Protein abundance in human MDA-MB-231 breast cancer cells carrying an empty vector (rows 1–284 of 3981)

MDA-MB-231 is a widely used triple-negative human breast adenocarcinoma cell line with a mesenchymal-like, invasive phenotype. These control cells carried an empty vector and served as the reference for a KDM2B knockdown. KDM2B is a chromatin-binding histone demethylase that recruits Polycomb complexes to CpG-island promoters. Whole-cell lysates were digested, labelled with isobaric TMT tags and measured by mass spectrometry.

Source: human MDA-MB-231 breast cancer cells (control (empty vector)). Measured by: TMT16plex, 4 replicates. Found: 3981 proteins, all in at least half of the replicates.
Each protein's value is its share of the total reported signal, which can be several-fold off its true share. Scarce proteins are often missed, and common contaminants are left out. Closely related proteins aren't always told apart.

1. GAPDH, Glyceraldehyde-3-phosphate dehydrogenase [P04406] [2.2%]
2. VIM, Vimentin [P08670] [2.1%]
3. ENO1, Alpha-enolase [P06733] [1.6%]
4. AHNAK, Neuroblast differentiation-associated protein AHNAK [Q09666] [1.5%]
5. HSPA8, Heat shock cognate 71 kDa protein [P11142] [1.4%]
6. PKM, Pyruvate kinase PKM [P14618] [1.4%]
7. EEF1A1, Elongation factor 1-alpha 1 [P68104] [1.1%]
8. PLEC, Plectin [Q15149] [1%]
9. NCL, Nucleolin [P19338] [1%]
10. HSP90AA1, Heat shock protein HSP 90-alpha [P07900] [0.97%]
11. ANXA2, Annexin A2 [P07355] [0.91%]
12. HSPD1, 60 kDa heat shock protein, mitochondrial [P10809] [0.89%]
13. HSPA5, Endoplasmic reticulum chaperone BiP [P11021] [0.84%]
14. DYNC1H1, Cytoplasmic dynein 1 heavy chain 1 [Q14204] [0.7%]
15. NPM1, Nucleophosmin [P06748] [0.69%]
16. PFN1, Profilin-1 [P07737] [0.67%]
17. LDHA, L-lactate dehydrogenase A chain [P00338] [0.66%]
18. PPIA, Peptidyl-prolyl cis-trans isomerase A [P62937] [0.64%]
19. EEF2, Elongation factor 2 [P13639] [0.63%]
20. HSP90AB1, Heat shock protein HSP 90-beta [P08238] [0.55%]
21. H4C1, Histone H4 [P62805] [0.54%]
22. EEF1G, Elongation factor 1-gamma [P26641] [0.54%]
23. ACTG1, Actin, cytoplasmic 2 [P63261] [0.53%]
24. FLNB, Filamin-B [O75369] [0.5%]
25. PRDX1, Peroxiredoxin-1 [Q06830] [0.48%]
26. PGK1, Phosphoglycerate kinase 1 [P00558] [0.47%]
27. MYH9, Myosin-9 [P35579] [0.47%]
28. LDHB, L-lactate dehydrogenase B chain [P07195] [0.43%]
29. FASN, Fatty acid synthase [P49327] [0.43%]
30. ANXA5, Annexin A5 [P08758] [0.43%]
31. VCP, Transitional endoplasmic reticulum ATPase [P55072] [0.41%]
32. TPI1, Triosephosphate isomerase [P60174] [0.41%]
33. ANXA1, Annexin A1 [P04083] [0.39%]
34. ACTN4, Alpha-actinin-4 [O43707] [0.38%]
35. HSP90B1, Endoplasmin [P14625] [0.37%]
36. FLNA, Filamin-A [P21333] [0.36%]
37. MSN, Moesin [P26038] [0.36%]
38. TUBB, Tubulin beta chain [P07437] [0.36%]
39. CLTC, Clathrin heavy chain 1 [Q00610] [0.35%]
40. P4HB, Protein disulfide-isomerase [P07237] [0.35%]
41. ATP5F1A, ATP synthase F(1) complex subunit alpha, mitochondrial [P25705] [0.33%]
42. TKT, Transketolase [P29401] [0.32%]
43. LGALS1, Galectin-1 [P09382] [0.32%]
44. HSPA9, Stress-70 protein, mitochondrial [P38646] [0.32%]
45. LMNA, Prelamin-A/C [P02545] [0.31%]
46. ATP5F1B, ATP synthase F(1) complex subunit beta, mitochondrial [P06576] [0.31%]
47. RPLP0, Large ribosomal subunit protein uL10 [P05388] [0.3%]
48. CCT2, T-complex protein 1 subunit beta [P78371] [0.3%]
49. HNRNPA2B1, Heterogeneous nuclear ribonucleoproteins A2/B1 [P22626] [0.3%]
50. RAN, GTP-binding nuclear protein Ran [P62826] [0.29%]
51. HNRNPK, Heterogeneous nuclear ribonucleoprotein K [P61978] [0.29%]
52. CCT8, T-complex protein 1 subunit theta [P50990] [0.29%]
53. EEF1B2, Elongation factor 1-beta [P24534] [0.28%]
54. CCT7, T-complex protein 1 subunit eta [Q99832] [0.28%]
55. LRPPRC, Leucine-rich PPR motif-containing protein, mitochondrial [P42704] [0.28%]
56. CALR, Calreticulin [P27797] [0.28%]
57. PRKDC, DNA-dependent protein kinase catalytic subunit [P78527] [0.28%]
58. STIP1, Stress-induced-phosphoprotein 1 [P31948] [0.27%]
59. RPLP2, Large ribosomal subunit protein P2 [P05387] [0.27%]
60. ALDOA, Fructose-bisphosphate aldolase A [P04075] [0.26%]
61. CCT5, T-complex protein 1 subunit epsilon [P48643] [0.26%]
62. SPTAN1, Spectrin alpha chain, non-erythrocytic 1 [Q13813] [0.26%]
63. TLN1, Talin-1 [Q9Y490] [0.26%]
64. YWHAE, 14-3-3 protein epsilon [P62258] [0.25%]
65. HSPE1, 10 kDa heat shock protein, mitochondrial [P61604] [0.25%]
66. CCT3, T-complex protein 1 subunit gamma [P49368] [0.25%]
67. HNRNPC, Heterogeneous nuclear ribonucleoproteins C1/C2 [P07910] [0.25%]
68. CSE1L, Exportin-2 [P55060] [0.25%]
69. PGAM1, Phosphoglycerate mutase 1 [P18669] [0.24%]
70. CCT6A, T-complex protein 1 subunit zeta [P40227] [0.24%]
71. FLNC, Filamin-C [Q14315] [0.24%]
72. PDIA3, Protein disulfide-isomerase A3 [P30101] [0.24%]
73. TXN, Thioredoxin [P10599] [0.24%]
74. STMN1, Stathmin [P16949] [0.24%]
75. SPTBN1, Spectrin beta chain, non-erythrocytic 1 [Q01082] [0.24%]
76. NME2, Nucleoside diphosphate kinase B [P22392] [0.23%]
77. HNRNPU, Heterogeneous nuclear ribonucleoprotein U [Q00839] [0.23%]
78. IMPDH2, Inosine-5'-monophosphate dehydrogenase 2 [P12268] [0.23%]
79. IQGAP1, Ras GTPase-activating-like protein IQGAP1 [P46940] [0.23%]
80. RPS3, Small ribosomal subunit protein uS3 [P23396] [0.23%]
81. RACK1, Small ribosomal subunit protein RACK1 [P63244] [0.22%]
82. KPNB1, Importin subunit beta-1 [Q14974] [0.22%]
83. VCL, Vinculin [P18206] [0.22%]
84. XRCC6, X-ray repair cross-complementing protein 6 [P12956] [0.22%]
85. HNRNPM, Heterogeneous nuclear ribonucleoprotein M [P52272] [0.21%]
86. XRCC5, X-ray repair cross-complementing protein 5 [P13010] [0.21%]
87. CAP1, Adenylyl cyclase-associated protein 1 [Q01518] [0.21%]
88. ACTC1, Actin, alpha cardiac muscle 1 [P68032] [0.21%]
89. PPIB, Peptidyl-prolyl cis-trans isomerase B [P23284] [0.2%]
90. RPS4X, Small ribosomal subunit protein eS4, X isoform [P62701] [0.2%]
91. PDIA4, Protein disulfide-isomerase A4 [P13667] [0.2%]
92. DHX9, ATP-dependent RNA helicase A [Q08211] [0.2%]
93. ACTN1, Alpha-actinin-1 [P12814] [0.2%]
94. YWHAZ, 14-3-3 protein zeta/delta [P63104] [0.2%]
95. RPS20, Small ribosomal subunit protein uS10 [P60866] [0.19%]
96. TCP1, T-complex protein 1 subunit alpha [P17987] [0.19%]
97. GARS1, Glycine--tRNA ligase [P41250] [0.19%]
98. ATIC, Bifunctional purine biosynthesis protein ATIC [P31939] [0.19%]
99. PRDX6, Peroxiredoxin-6 [P30041] [0.19%]
100. GPI, Glucose-6-phosphate isomerase [P06744] [0.19%]
101. CFL1, Cofilin-1 [P23528] [0.19%]
102. ANXA6, Annexin A6 [P08133] [0.19%]
103. HSPA4, Heat shock 70 kDa protein 4 [P34932] [0.19%]
104. RPS3A, Small ribosomal subunit protein eS1 [P61247] [0.18%]
105. PSMD2, 26S proteasome non-ATPase regulatory subunit 2 [Q13200] [0.18%]
106. ACLY, ATP-citrate synthase [P53396] [0.18%]
107. RPL4, Large ribosomal subunit protein uL4 [P36578] [0.18%]
108. ILF3, Interleukin enhancer-binding factor 3 [Q12906] [0.18%]
109. RPSA, Small ribosomal subunit protein uS2 [P08865] [0.18%]
110. EEF1D, Elongation factor 1-delta [P29692] [0.18%]
111. RPS10, Small ribosomal subunit protein eS10 [P46783] [0.17%]
112. CLIC1, Chloride intracellular channel protein 1 [O00299] [0.17%]
113. IPO5, Importin-5 [O00410] [0.17%]
114. KRT8, Keratin, type II cytoskeletal 8 [P05787] [0.17%]
115. NAMPT, Nicotinamide phosphoribosyltransferase [P43490] [0.17%]
116. EIF3A, Eukaryotic translation initiation factor 3 subunit A [Q14152] [0.17%]
117. CCT4, T-complex protein 1 subunit delta [P50991] [0.17%]
118. AHCY, Adenosylhomocysteinase [P23526] [0.16%]
119. RPS7, Small ribosomal subunit protein eS7 [P62081] [0.16%]
120. HYOU1, Hypoxia up-regulated protein 1 [Q9Y4L1] [0.16%]
121. RPS8, Small ribosomal subunit protein eS8 [P62241] [0.16%]
122. EPRS1, Bifunctional glutamate/proline--tRNA ligase [P07814] [0.16%]
123. MYOF, Myoferlin [Q9NZM1] [0.16%]
124. SYNCRIP, Heterogeneous nuclear ribonucleoprotein Q [O60506] [0.16%]
125. GANAB, Neutral alpha-glucosidase AB [Q14697] [0.15%]
126. XPO1, Exportin-1 [O14980] [0.15%]
127. EIF4G1, Eukaryotic translation initiation factor 4 gamma 1 [Q04637] [0.15%]
128. S100A6, Protein S100-A6 [P06703] [0.15%]
129. TXNRD1, Thioredoxin reductase 1, cytoplasmic [Q16881] [0.15%]
130. PTBP1, Polypyrimidine tract-binding protein 1 [P26599] [0.15%]
131. YARS1, Tyrosine--tRNA ligase, cytoplasmic [P54577] [0.15%]
132. PAICS, Bifunctional phosphoribosylaminoimidazole carboxylase/phosphoribosylaminoimidazole succinocarboxamide synthetase [P22234] [0.14%]
133. RUVBL1, RuvB-like 1 [Q9Y265] [0.14%]
134. TALDO1, Transaldolase [P37837] [0.14%]
135. GCN1, Stalled ribosome sensor GCN1 [Q92616] [0.14%]
136. PDCD6IP, Programmed cell death 6-interacting protein [Q8WUM4] [0.14%]
137. OLA1, Obg-like ATPase 1 [Q9NTK5] [0.14%]
138. HSPH1, Heat shock protein 105 kDa [Q92598] [0.14%]
139. PFKP, ATP-dependent 6-phosphofructokinase, platelet type [Q01813] [0.14%]
140. MTHFD1, C-1-tetrahydrofolate synthase, cytoplasmic [P11586] [0.13%]
141. NAP1L1, Nucleosome assembly protein 1-like 1 [P55209] [0.13%]
142. COPA, Coatomer subunit alpha [P53621] [0.13%]
143. RPS16, Small ribosomal subunit protein uS9 [P62249] [0.13%]
144. RPS19, Small ribosomal subunit protein eS19 [P39019] [0.13%]
145. MAP4, Microtubule-associated protein 4 [P27816] [0.13%]
146. TPT1, Translationally-controlled tumor protein [P13693] [0.13%]
147. PRPF8, Pre-mRNA-processing-splicing factor 8 [Q6P2Q9] [0.13%]
148. RPL10A, Large ribosomal subunit protein uL1 [P62906] [0.13%]
149. HMGA1, High mobility group protein HMG-I/HMG-Y [P17096] [0.13%]
150. HNRNPL, Heterogeneous nuclear ribonucleoprotein L [P14866] [0.13%]
151. HNRNPD, Heterogeneous nuclear ribonucleoprotein D0 [Q14103] [0.13%]
152. SSB, Lupus La protein [P05455] [0.13%]
153. AARS1, Alanine--tRNA ligase, cytoplasmic [P49588] [0.12%]
154. GART, Trifunctional purine biosynthetic protein adenosine-3 [P22102] [0.12%]
155. RARS1, Arginine--tRNA ligase, cytoplasmic [P54136] [0.12%]
156. RPS17, Small ribosomal subunit protein eS17 [P08708] [0.12%]
157. CANX, Calnexin [P27824] [0.12%]
158. RPL23A, Large ribosomal subunit protein uL23 [P62750] [0.12%]
159. CAD, Multifunctional protein CAD [P27708] [0.12%]
160. PGD, 6-phosphogluconate dehydrogenase, decarboxylating [P52209] [0.12%]
161. RPL5, Large ribosomal subunit protein uL18 [P46777] [0.12%]
162. DDX5, Probable ATP-dependent RNA helicase DDX5 [P17844] [0.12%]
163. ABCE1, ATP-binding cassette sub-family E member 1 [P61221] [0.11%]
164. S100A11, Protein S100-A11 [P31949] [0.11%]
165. MDH2, Malate dehydrogenase, mitochondrial [P40926] [0.11%]
166. NUDC, Nuclear migration protein nudC [Q9Y266] [0.11%]
167. DDX21, Nucleolar RNA helicase 2 [Q9NR30] [0.11%]
168. MATR3, Matrin-3 [P43243] [0.11%]
169. IPO7, Importin-7 [O95373] [0.11%]
170. TARS1, Threonine--tRNA ligase 1, cytoplasmic [P26639] [0.11%]
171. UBA1, Ubiquitin-like modifier-activating enzyme 1 [P22314] [0.11%]
172. KRT18, Keratin, type I cytoskeletal 18 [P05783] [0.11%]
173. SERPINH1, Serpin H1 [P50454] [0.11%]
174. PDIA6, Protein disulfide-isomerase A6 [Q15084] [0.11%, seen in 3 of 4]
175. EZR, Ezrin [P15311] [0.11%]
176. CAND1, Cullin-associated NEDD8-dissociated protein 1 [Q86VP6] [0.11%]
177. TAGLN2, Transgelin-2 [P37802] [0.11%]
178. SFPQ, Splicing factor, proline- and glutamine-rich [P23246] [0.11%]
179. KARS1, Lysine--tRNA ligase [Q15046] [0.11%]
180. DHX15, ATP-dependent RNA helicase DHX15 [O43143] [0.11%]
181. RPL3, Large ribosomal subunit protein uL3 [P39023] [0.11%]
182. EIF4A1, Eukaryotic initiation factor 4A-I [P60842] [0.11%]
183. FAU, Ubiquitin-like FUBI-ribosomal protein eS30 fusion protein [P62861] [0.11%]
184. DDB1, DNA damage-binding protein 1 [Q16531] [0.11%]
185. TGM2, Protein-glutamine gamma-glutamyltransferase 2 [P21980] [0.11%]
186. PARK7, Parkinson disease protein 7 [Q99497] [0.11%]
187. TFRC, Transferrin receptor protein 1 [P02786] [0.1%]
188. LARS1, Leucine--tRNA ligase, cytoplasmic [Q9P2J5] [0.1%]
189. SET, Protein SET [Q01105] [0.1%]
190. PCNA, Proliferating cell nuclear antigen [P12004] [0.1%]
191. DDX3X, ATP-dependent RNA helicase DDX3X [O00571] [0.1%]
192. LMNB1, Lamin-B1 [P20700] [0.1%]
193. PLIN3, Perilipin-3 [O60664] [0.1%]
194. PA2G4, Proliferation-associated protein 2G4 [Q9UQ80] [0.1%]
195. PSMD11, 26S proteasome non-ATPase regulatory subunit 11 [O00231] [0.1%]
196. RPS2, Small ribosomal subunit protein uS5 [P15880] [0.1%]
197. CAPN2, Calpain-2 catalytic subunit [P17655] [0.099%]
198. GDI2, Rab GDP dissociation inhibitor beta [P50395] [0.099%]
199. HNRNPR, Heterogeneous nuclear ribonucleoprotein R [O43390] [0.099%]
200. NONO, Non-POU domain-containing octamer-binding protein [Q15233] [0.099%]
201. PSMC6, 26S proteasome regulatory subunit 10B [P62333] [0.098%]
202. SHMT2, Serine hydroxymethyltransferase, mitochondrial [P34897] [0.098%]
203. VDAC1, Non-selective voltage-gated ion channel VDAC1 [P21796] [0.098%]
204. RPN1, Dolichyl-diphosphooligosaccharide--protein glycosyltransferase subunit 1 [P04843] [0.097%]
205. SNRNP200, U5 small nuclear ribonucleoprotein 200 kDa helicase [O75643] [0.097%]
206. RPL13A, Large ribosomal subunit protein uL13 [P40429] [0.096%]
207. ILF2, Interleukin enhancer-binding factor 2 [Q12905] [0.096%]
208. RPL17, Large ribosomal subunit protein uL22 [P18621] [0.095%]
209. CKAP4, Cytoskeleton-associated protein 4 [Q07065] [0.095%]
210. EIF3B, Eukaryotic translation initiation factor 3 subunit B [P55884] [0.094%]
211. FH, Fumarate hydratase, mitochondrial [P07954] [0.094%]
212. GOT2, Aspartate aminotransferase, mitochondrial [P00505] [0.094%]
213. RPS24, Small ribosomal subunit protein eS24 [P62847] [0.093%]
214. ARCN1, Coatomer subunit delta [P48444] [0.092%]
215. EIF3C, Eukaryotic translation initiation factor 3 subunit C [Q99613] [0.092%]
216. MYL6, Myosin light polypeptide 6 [P60660] [0.091%]
217. EFTUD2, 116 kDa U5 small nuclear ribonucleoprotein component [Q15029] [0.091%]
218. RPL23, Large ribosomal subunit protein uL14 [P62829] [0.09%]
219. LRRC59, Leucine-rich repeat-containing protein 59 [Q96AG4] [0.09%]
220. TPR, Nucleoprotein TPR [P12270] [0.09%]
221. PAK2, Serine/threonine-protein kinase PAK 2 [Q13177] [0.089%]
222. KHSRP, Far upstream element-binding protein 2 [Q92945] [0.089%]
223. WDR1, WD repeat-containing protein 1 [O75083] [0.089%]
224. CORO1C, Coronin-1C [Q9ULV4] [0.089%]
225. NASP, Nuclear autoantigenic sperm protein [P49321] [0.088%]
226. PRDX2, Peroxiredoxin-2 [P32119] [0.088%]
227. CAPRIN1, Caprin-1 [Q14444] [0.088%]
228. RPS12, Small ribosomal subunit protein eS12 [P25398] [0.087%]
229. SF3B1, Splicing factor 3B subunit 1 [O75533] [0.087%]
230. SOD1, Superoxide dismutase [Cu-Zn] [P00441] [0.086%]
231. PSMC2, 26S proteasome regulatory subunit 7 [P35998] [0.086%]
232. TPM4, Tropomyosin alpha-4 chain [P67936] [0.086%]
233. BTF3, Transcription factor BTF3 [P20290] [0.086%]
234. H2AZ1, Histone H2A.Z [P0C0S5] [0.086%]
235. MYBBP1A, Myb-binding protein 1A [Q9BQG0] [0.085%]
236. PHB1, Prohibitin 1 [P35232] [0.085%]
237. GSTO1, Glutathione S-transferase omega-1 [P78417] [0.085%]
238. HNRNPAB, Heterogeneous nuclear ribonucleoprotein A/B [Q99729] [0.085%]
239. RTN4, Reticulon-4 [Q9NQC3] [0.084%]
240. HDLBP, Vigilin [Q00341] [0.084%]
241. PSMC3, 26S proteasome regulatory subunit 6A [P17980] [0.083%]
242. ANXA3, Annexin A3 [P12429] [0.082%]
243. EIF4G2, Eukaryotic translation initiation factor 4 gamma 2 [P78344] [0.082%]
244. COPB1, Coatomer subunit beta [P53618] [0.082%]
245. NME1, Nucleoside diphosphate kinase A [P15531] [0.082%]
246. TRIM28, Transcription intermediary factor 1-beta [Q13263] [0.081%]
247. DDX1, ATP-dependent RNA helicase DDX1 [Q92499] [0.08%]
248. RPL7A, Large ribosomal subunit protein eL8 [P62424] [0.08%]
249. IARS1, Isoleucine--tRNA ligase, cytoplasmic [P41252] [0.08%]
250. RPL7, Large ribosomal subunit protein uL30 [P18124] [0.079%]
251. RPLP1, Large ribosomal subunit protein P1 [P05386] [0.077%]
252. PSMD1, 26S proteasome non-ATPase regulatory subunit 1 [Q99460] [0.077%]
253. RPS11, Small ribosomal subunit protein uS17 [P62280] [0.077%]
254. PPA1, Inorganic pyrophosphatase [Q15181] [0.077%]
255. PPP2R1A, Serine/threonine-protein phosphatase 2A 65 kDa regulatory subunit A alpha isoform [P30153] [0.076%]
256. SUPT16H, FACT complex subunit SPT16 [Q9Y5B9] [0.075%]
257. UBE2N, Ubiquitin-conjugating enzyme E2 N [P61088] [0.075%]
258. TUFM, Elongation factor Tu, mitochondrial [P49411] [0.075%]
259. EIF4A3, Eukaryotic initiation factor 4A-III [P38919] [0.075%]
260. CSDE1, Cold shock domain-containing protein E1 [O75534] [0.075%]
261. VARS1, Valine--tRNA ligase [P26640] [0.075%]
262. GMPS, GMP synthase [glutamine-hydrolyzing] [P49915] [0.075%]
263. ERP29, Endoplasmic reticulum resident protein 29 [P30040] [0.075%]
264. CNDP2, Cytosolic non-specific dipeptidase [Q96KP4] [0.074%]
265. CALM2, Calmodulin-2 [P0DP24] [0.074%]
266. RANGAP1, Ran GTPase-activating protein 1 [P46060] [0.074%]
267. ACTR3, Actin-related protein 3 [P61158] [0.074%]
268. LTA4H, Leukotriene A-4 hydrolase [P09960] [0.073%]
269. RPL6, Large ribosomal subunit protein eL6 [Q02878] [0.073%]
270. ASNS, Asparagine synthetase [glutamine-hydrolyzing] [P08243] [0.073%]
271. EIF3E, Eukaryotic translation initiation factor 3 subunit E [P60228] [0.073%]
272. PSME3, Proteasome activator complex subunit 3 [P61289] [0.072%]
273. HSPA1A, Heat shock 70 kDa protein 1A [P0DMV8] [0.072%]
274. RPS23, Small ribosomal subunit protein uS12 [P62266] [0.072%]
275. UAP1, UDP-N-acetylhexosamine pyrophosphorylase [Q16222] [0.071%]
276. MYO1C, Unconventional myosin-Ic [O00159] [0.071%]
277. RPS18, Small ribosomal subunit protein uS13 [P62269] [0.071%]
278. PSMC1, 26S proteasome regulatory subunit 4 [P62191] [0.07%]
279. PRMT1, Protein arginine N-methyltransferase 1 [Q99873] [0.07%]
280. SERBP1, SERPINE1 mRNA-binding protein 1 [Q8NC51] [0.07%]
281. AP2B1, AP-2 complex subunit beta [P63010] [0.07%]
282. PHB2, Prohibitin-2 [Q99623] [0.07%]
283. CYCS, Cytochrome c [P99999] [0.07%]
284. LASP1, LIM and SH3 domain protein 1 [Q14847] [0.07%]

Glycolytic enzymes (GAPDH, ENO1, PKM, LDHA), chaperones and translation factors lead the list, as expected for a fast-growing cultured line. Vimentin ranks second, in keeping with the mesenchymal character of this cell line.